Tex10 Testis-expressed protein 10 in Mus musculus

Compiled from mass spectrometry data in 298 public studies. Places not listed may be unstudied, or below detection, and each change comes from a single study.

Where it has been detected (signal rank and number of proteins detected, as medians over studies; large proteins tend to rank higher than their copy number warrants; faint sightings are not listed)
- gastruloids | rank 490 of 5000 (1 study)
- CGR8 cells | rank 890 of 6000 (1 study)
- lymph node T cells | rank 1100 of 7000 (1 study)
- spermatogonia | rank 1100 of 5900 (2 studies, 1000 to 1200)
- activated CD4+ T cells | rank 1000 of 4600 (2 studies, 910 to 1100)
- embryo head | rank 1400 of 7400 (1 study)
- spermatocytes | rank 1400 of 7000 (1 study)
- LLC cells | rank 1300 of 5500 (1 study)
- anterior presomitic mesoderm | rank 1500 of 7500 (1 study)
- somites | rank 1500 of 7500 (1 study)
- embryonic stem cells | rank 1300 of 4900 (26 studies, middle half 810 to 1600)
- γδT17 cells | rank 1500 of 6100 (1 study)
- fibroblasts | rank 1500 of 6400 (2 studies, 1300 to 1800)
- B16-F10 cells | rank 1700 of 7400 (1 study)
- primary neurons | rank 1900 of 9200 (1 study)
- LM3 cells | rank 1500 of 5800 (1 study)
- pluripotent stem cells | rank 1700 of 7000 (1 study)
- embryo | rank 1500 of 5700 (1 study)
- MH22a cells | rank 1600 of 6300 (1 study)
- posterior presomitic mesoderm | rank 1700 of 7400 (1 study)
- Th17 cells | rank 1400 of 4600 (2 studies, 780 to 2000)
- ML-1 cells | rank 1700 of 7000 (1 study)
- blastocyst | rank 1400 of 4400 (3 studies, 1200 to 2900)
- IMG microglial cells | rank 1800 of 7700 (2 studies, 1800 to 1900)
- N9 microglia | rank 1700 of 6300 (1 study)
- activated B cells | rank 1900 of 7800 (2 studies, 1600 to 2200)
- head | rank 1700 of 5800 (1 study)
- naive CD4+ T cells | rank 1400 of 3800 (3 studies, 1200 to 2000)
- cytotoxic T cells | rank 1800 of 6600 (5 studies, 1700 to 2400)
- induced regulatory T cells | rank 1400 of 3800 (1 study)
- retinal progenitor cells | rank 1600 of 4700 (1 study)
- round spermatids | rank 2000 of 7000 (1 study)
- Th2 cells | rank 2000 of 7200 (2 studies, 1900 to 2100)
- Ba/F3 cells | rank 1800 of 5300 (2 studies, 1600 to 2000)
- hepatoma cells | rank 2200 of 8600 (1 study)
- colon epithelium (Mus musculus with Citrobacter rodentium) | rank 2000 of 6300 (1 study)
- B cells | rank 1900 of 6000 (3 studies, 1400 to 3000)
- immortalized macrophages | rank 1800 of 4900 (1 study)
- back skin dermis | rank 1100 of 1900 (1 study)
- CD8+ T cells | rank 2200 of 6700 (11 studies, middle half 1900 to 2400)
- spleen B cells | rank 2000 of 5900 (2 studies, 2000 to 2100)
- Y1 cells | rank 1600 of 3400 (1 study)
- bEnd.3 cells | rank 2000 of 5300 (2 studies, 1500 to 2400)
- NSC-34 cells | rank 2100 of 6300 (1 study)
- T cells | rank 2100 of 6100 (3 studies, 1900 to 2200)
- Hoxb8 progenitor cells | rank 1900 of 4800 (1 study)
- pancreatic cancer cells | rank 2400 of 7100 (1 study)
- C2C12 cells | rank 2200 of 6100 (2 studies, 2100 to 2300)
- mIMCD3 cells | rank 2100 of 5400 (1 study)
- embryonic fibroblasts | rank 2300 of 6400 (17 studies, middle half 1800 to 2900)
- blood progenitor cells | rank 2600 of 8300 (1 study)
- J774A.1 cells | rank 2200 of 5900 (1 study)
- NIH-3T3 cells | rank 2100 of 5300 (6 studies, 300 to 3700)
- bone marrow pro/pre-B cells | rank 1900 of 4200 (1 study)
- spinal cord stem cell cultures | rank 2100 of 4900 (1 study)
- naive CD8+ T cells | rank 2100 of 4700 (2 studies, 2000 to 2100)
- forebrain excitatory neurons | rank 2100 of 4700 (1 study)
- forepaw | rank 1800 of 3500 (1 study)
- primary myoblasts | rank 2200 of 5000 (2 studies, 1200 to 3100)
- dentate gyrus granule cell layer | rank 1900 of 3700 (1 study)
- cortical neurons | rank 2400 of 5800 (6 studies, 1800 to 3800)
- T-cell blasts | rank 2000 of 4100 (1 study)
- AML cells | rank 2300 of 5600 (1 study)
- immortalized bone marrow-derived macrophages | rank 2200 of 5100 (3 studies, 2200 to 2800)
- colon epithelial cells | rank 2600 of 6800 (3 studies, 2600 to 4200)
- spinal cord neural stem cells | rank 2300 of 5400 (1 study)
- Neuro-2a cells | rank 2700 of 7200 (2 studies, 2400 to 3000)
- lineage-negative bone marrow cells | rank 2000 of 4000 (1 study)
- MutuDC cells | rank 2600 of 6400 (1 study)
- muscle stem cells | rank 2500 of 5800 (2 studies, 2300 to 2600)
- CD4+ T cells | rank 2700 of 7100 (7 studies, 840 to 3500)
- microglia | rank 2700 of 7000 (3 studies, 1600 to 3100)
- hematopoietic progenitor cells | rank 2700 of 6600 (1 study)
- MEF cells | rank 2400 of 5100 (1 study)
- cortical astrocytes | rank 2700 of 6500 (1 study)
- BMA3.1A7 cells | rank 2500 of 5500 (1 study)
- neocortex | rank 2400 of 5100 (1 study)
- inhibitory forebrain neurons | rank 2100 of 3800 (1 study)
- Hoxb8-derived neutrophils | rank 2100 of 3900 (1 study)
- KP-1 cells | rank 2100 of 3600 (1 study)
- retina | rank 2800 of 6500 (2 studies, 2200 to 3400)
- BV-2 cells | rank 2800 of 6200 (3 studies, 2300 to 2900)
- RAW264.7 cells | rank 2600 of 5300 (3 studies, 2200 to 2800)
- tenocytes | rank 2800 of 6200 (1 study)
- marginal zone B cells | rank 2500 of 4900 (1 study)
- splenic marginal zone B cells | rank 2500 of 4900 (1 study)
- liver-recruited macrophages | rank 2500 of 4600 (1 study)
- AML12 cells | rank 2400 of 4100 (3 studies, 1800 to 3100)
- bone marrow inflammatory monocytes | rank 3100 of 6700 (1 study)
- intestinal organoids | rank 2800 of 5300 (2 studies, 2100 to 3400)
- thymus | rank 3400 of 7900 (2 studies, 3100 to 3800)
- ileum | rank 3000 of 6100 (1 study)
- lung adenocarcinoma cells | rank 2900 of 5500 (1 study)
- distal colon | rank 3000 of 6000 (1 study)
- back skin | rank 2300 of 3600 (1 study)
- spinal cord macrophages | rank 3600 of 8400 (1 study)
- cortical neurons (Mus musculus with West Nile virus) | rank 2700 of 4800 (1 study)
- activated splenocytes | rank 2800 of 5000 (1 study)
- kidney medullary cells | rank 2600 of 4200 (1 study)
- skin fibroblasts | rank 2900 of 5400 (1 study)
- preCFU-E bone marrow progenitors | rank 2700 of 4400 (1 study)
- preosteoclasts | rank 3000 of 5600 (1 study)
- KPK cells | rank 2400 of 3700 (1 study)
- liver sinusoidal endothelial cells | rank 3300 of 6500 (1 study)
- CLU177 cells | rank 2600 of 4100 (1 study)
- neural stem cells | rank 2600 of 4000 (3 studies, 1200 to 2700)
- osteoclasts | rank 2400 of 3500 (1 study)
- mini-oocytes | rank 3200 of 6000 (1 study)
- proximal colon | rank 3200 of 5900 (1 study)
- cerebellum | rank 3200 of 6000 (1 study)
- striatum | rank 3600 of 7700 (2 studies, 3000 to 4300)
- bone marrow-derived macrophages | rank 3300 of 6300 (6 studies, 2500 to 3900)
- bone marrow monocytes | rank 2700 of 4200 (1 study)
- glomeruli | rank 4100 of 9700 (1 study)
- spleen | rank 3800 of 8100 (7 studies, 2200 to 4600)
- lung tumor | rank 2800 of 4400 (1 study)
- B16 cells | rank 3200 of 5600 (1 study)
- splenic red pulp macrophages | rank 3400 of 6400 (1 study)
- embryonic cerebral cortex | rank 3400 of 6200 (2 studies)
- pelvis | rank 3400 of 6100 (1 study)
- testis | rank 3700 of 7200 (5 studies, 2000 to 7100)
- diaphragm | rank 3400 of 6100 (1 study)
- liver | rank 3700 of 7400 (15 studies, middle half 3300 to 4100)
- forearm bone | rank 3500 of 6400 (1 study)
- Hepa 1-6 cells | rank 3400 of 6100 (2 studies, 2700 to 4100)
- pancreatic cancer organoids | rank 3100 of 5100 (1 study)
- bone marrow | rank 3800 of 7600 (2 studies, 3600 to 4100)
- natural killer cells | rank 3000 of 4600 (2 studies, 2800 to 3200)
- pericytes | rank 3100 of 5000 (1 study)
- paw skin | rank 3700 of 6900 (2 studies, 3400 to 4000)
- forebrain | rank 3900 of 7600 (1 study)
- Pfa1 cells | rank 2800 of 4100 (1 study)
- ovary | rank 3700 of 6900 (2 studies, 3100 to 4300)
- brain | rank 4300 of 9400 (3 studies, 4200 to 4500)
- cerebral cortex | rank 3800 of 7000 (3 studies, 1200 to 4400)
- small cell lung cancer cells | rank 3400 of 5700 (1 study)
- lung fibroblasts | rank 3800 of 7100 (1 study)
- cancer-associated fibroblasts | rank 3300 of 5500 (1 study)
- hepatocytes | rank 3800 of 7100 (2 studies, 3500 to 4000)
- macrophages | rank 3400 of 5500 (2 studies, 3100 to 3700)
- hippocampal neurons | rank 3900 of 7300 (2 studies, 3400 to 4400)
- kidney | rank 4200 of 8100 (4 studies, 3000 to 5600)
- dorsal root ganglion | rank 4400 of 8800 (2 studies, 4000 to 4800)
- femur | rank 3800 of 6200 (1 study)
- calvarial osteoblasts | rank 3400 of 4800 (1 study)
- hippocampus | rank 4000 of 6800 (5 studies, 3700 to 4800)
- lung | rank 4600 of 8800 (4 studies, 3600 to 5200)
- cultured microglia | rank 4200 of 7000 (1 study)
- brain endothelial cells | rank 4300 of 7200 (1 study)
- colon | rank 4700 of 8800 (3 studies, 4000 to 4900)
- cortex | rank 4100 of 6700 (1 study)
- cardiac outflow tract | rank 4000 of 6200 (1 study)
- pancreatic islets | rank 4700 of 8400 (3 studies, 3700 to 4700)
- stomach | rank 4600 of 7700 (2 studies, 4400 to 4800)
- small intestine | rank 4300 of 6900 (1 study)
- intestine | rank 4700 of 7800 (2 studies, 4000 to 5300)
- astrocytes | rank 4300 of 6100 (1 study)
- intestinal epithelial cells | rank 4700 of 7300 (1 study)
- podocytes | rank 4800 of 7400 (1 study)
- peritoneal macrophages | rank 4600 of 6800 (1 study)
- large intestine | rank 4800 of 7300 (1 study)
- gonadal white adipocytes | rank 5000 of 7600 (1 study)
- kidney glomerulus | rank 5300 of 8800 (1 study)
- pancreas | rank 5100 of 7900 (1 study)
- subcutaneous adipose tissue | rank 5300 of 8700 (1 study)
- visceral adipose tissue | rank 5500 of 8700 (1 study)
- thoracic aorta | rank 5400 of 7900 (1 study)

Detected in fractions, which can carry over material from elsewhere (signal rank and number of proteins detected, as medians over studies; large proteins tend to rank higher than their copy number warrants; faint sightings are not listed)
- C2C12 cells, nucleus | rank 260 of 5800 (1 study)
- embryonic stem cells, mitotic chromosomes | rank 210 of 3100 (1 study)
- early differentiated embryonic stem cells, chromatin | rank 330 of 4200 (1 study)
- epiblast stem cells, chromatin | rank 430 of 4000 (1 study)
- embryonic stem cells, nucleus | rank 550 of 4200 (3 studies, 540 to 770)
- pluripotent stem cells, chromatin | rank 640 of 5600 (1 study)
- brain, pericentric heterochromatin | rank 500 of 2800 (1 study)
- embryonic stem cells, nuclear extract | rank 540 of 3200 (2 studies, 340 to 740)
- embryonic stem cells, chromatin | rank 570 of 3500 (5 studies, 330 to 1100)
- forebrain excitatory neurons, nucleus | rank 520 of 2100 (1 study)
- embryonic stem cells, cytosol | rank 730 of 3300 (1 study)
- stem cells, chromatin | rank 1100 of 4300 (1 study)
- bone marrow, membranes | rank 2400 of 8900 (1 study)
- bone marrow, cytoplasm | rank 2300 of 8000 (1 study)

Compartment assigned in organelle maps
- nucleus | liver, RAW264.7 cells
- nucleus, non-chromatin | E14TG2a cells

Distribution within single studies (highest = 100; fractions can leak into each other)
- blastocyst 100, morula 30, 8-cell embryo 30, 4-cell embryo 17, down to late 2-cell embryo 12
- BV-2 cells 100, microglia 95, cultured microglia 30
- paw skin 100, dorsal root ganglion 81, dorsal spinal cord 31
- fractions of neural stem cells: nucleus 100, whole 38, cytosol 25
- fractions of 4T1 cells: small extracellular vesicles 100, blebbisomes 20, 2800 g pellet 19, large extracellular vesicles 12

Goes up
- 8-cell embryo vs 4-cell embryo — mouse oocytes and preimplantation embryos — 1.8x (n=3)
- LPS + IL-4 stimulation vs naive — primary B cells from mouse lymph nodes, activated in culture — 2.1x (n=3)
- blastocyst vs full-grown oocyte — blastocysts from C57BL/6J female x PWK/PhJ male mice, cultured in vitro from 8-cell embryos vs full-grown oocytes of C57BL/6J female mice — 23x (n=2)
- CD3/CD28 stimulation for 48 h vs not stimulated, Foxk1 knockout — CD8+ T cells from wild-type mice — 1.6x (n=4)
- CYLD-deficient vs wild-type, day 3 of reprogramming — mouse embryonic fibroblasts and early iPSC colonies during reprogramming with Yamanaka factors — 1.5x (n=3)
- CYLD-deficient vs wild-type, day 4 of reprogramming — mouse embryonic fibroblasts and early iPSC colonies during reprogramming with Yamanaka factors — 1.6x (n=3)
- trichostatin A vs DMSO vehicle, in type 2 diabetic mice — hippocampus of adult mice — 3.6x (n=5)
- LPS (24 h) vs untreated, in MARCKS knockout cells — immortalized mouse macrophages with CRISPR MARCKS knockout — 1.5x (n=3)
- APP NL-G-F knock-in vs wild type, 12 months old — CD11b-positive microglia isolated from cerebrum of mice — 1.8x (n=3)
- 4F mini-oocytes (day 21) vs in vivo fully grown oocytes — oocyte-like cells (mini-oocytes) induced in culture from mouse embryonic stem cells vs fully grown oocytes collected from ovaries of mice — 1.9x (n=3)

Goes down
- rapamycin vs no rapamycin, both with anti-IgM + anti-CD40 + IL-4 — primary B cells from mouse lymph nodes, activated in culture — 2.2x (n=3)
- Compound 27 Elovl1 inhibitor (5 days) vs vehicle — cytoplasmic fraction of bone marrow cells from INR leukemic mice co-cultured with bone marrow endothelial cells — 1.6x (n=3)
- 4 weeks vs 1 week of age — brain of C57BL/6J mice — 2.7x (n=9)
- 2i + LIF medium vs serum + LIF medium — chromatin purified by SPACE from 46C mouse embryonic stem cells — 1.8x (n=2)
- differentiated enterocyte-like state (Wnt inhibition with IWP-2) vs crypt-like state (Wnt stimulation with CHIR99021) — mini-gut organoids grown from mouse Lgr5+ intestinal stem cells in Matrigel — 2.2x (n=3)
- differentiated (Wnt inhibition, IWP-2) vs crypt-like (Wnt stimulation, CHIR99021) — mini-gut organoids grown in Matrigel from mouse Lgr5+ intestinal stem cells — 2x (n=3)
- 4 weeks vs 1 week of age — kidney of C57BL/6J mice — 2.2x (n=10)
- Slc33a1 knockout with empty vector vs Slc33a1 cDNA add-back — Slc33a1 knockout KPK mouse lung cancer cells — 1.3x (n=3)
- Neisseria OMVs (50 µg/mL, 24 h) vs PBS — mouse macrophages in culture — 2x (n=3)
- IgE and IL-4 vs untreated — cultured primary mouse mast cells — 2.1x (n=4)
- IL-4 and IL-33 vs untreated — cultured primary mouse mast cells — 1.5x (n=4)
- IgE, IL-4 and IL-33 vs untreated — cultured primary mouse mast cells — 1.7x (n=4)
- cycloheximide vs control — mouse NIH/3T3 fibroblasts — 2.2x (n=4)
- 14-week-old vs 4-week-old females — sciatic nerve of C57BL/6J mice — quantified only in female 4 wk (n=3)

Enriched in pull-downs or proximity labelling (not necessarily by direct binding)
- EdU pulse vs DMSO control, harvested immediately — streptavidin pull-downs of EdU-labelled DNA-bound proteins from murine polyomavirus-infected C57 mouse embryonic fibroblasts — 22x (n=5)
- SPIC-GFP pull-down vs wild-type control pull-down, 2i inhibitors and LIF for 3 days — anti-GFP pull-downs from nuclear extracts of mouse E14 embryonic stem cells — 20x (n=3)
- Flag-SUZ12-L pull-down vs untagged Suz12 knockout — anti-FLAG pull-downs from nuclear extracts of mouse embryonic stem cells — 14x (n=3)
- PSD95 intrabody-TurboID vs control TurboID, wild-type mice, 1 month — biotinylated proteins captured from hippocampal CA1 pyramidal neurons of mice — 4.2x (n=4)
- PSD95 intrabody-TurboID vs control TurboID, AppNL-G-F mice, 1 month — biotinylated proteins captured from hippocampal CA1 pyramidal neurons of mice — 4.2x (n=4)
- PSD95 intrabody-TurboID vs control TurboID, wild-type mice, 6 months — biotinylated proteins captured from hippocampal CA1 pyramidal neurons of mice — 3.6x (n=4)
- PSD95 intrabody-TurboID vs control TurboID, AppNL-G-F mice, 6 months — biotinylated proteins captured from hippocampal CA1 pyramidal neurons of mice — 4.1x (n=4); this study has 2 more such comparisons
- POLE3-TurboID pull-down vs control — streptavidin pull-downs of biotinylated proteins from S-phase synchronized mouse NIH3T3 cells — quantified only in POLE3 (n=2)
- anti-PRDM9 antibody IP vs rabbit serum mock IP — immunoprecipitates from nuclear extracts of mouse testis — 7.3x (n=3)

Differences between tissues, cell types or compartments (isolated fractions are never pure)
- dorsal spinal cord vs dorsal root ganglia — Mus musculus — 2.6x lower (n=6)
- kidney vs liver, ZT4 — Mus musculus nuclear extract — 2.1x lower (n=3)
- lung vs liver, ZT7 — Mus musculus nuclear extract — 2.5x lower (n=3)
- nucleus vs whole cell input — mouse neural stem cells — 2.5x higher (n=4)
- nucleus vs cytosol — mouse neural stem cells — 3.6x higher (n=4)
- pDC vs cDC2 — Mus musculus — 2x lower (n=4)
- TIS vs parental cell lysate — Mus musculus T-cell blasts — quantified only in CD4 T cells (n=3)
- exosomes vs parental cell lysate — Mus musculus T-cell blasts — 9.2x lower (n=3)
- TIS vs parental cell lysate — Mus musculus T-cell blasts — 9.1x lower (n=3)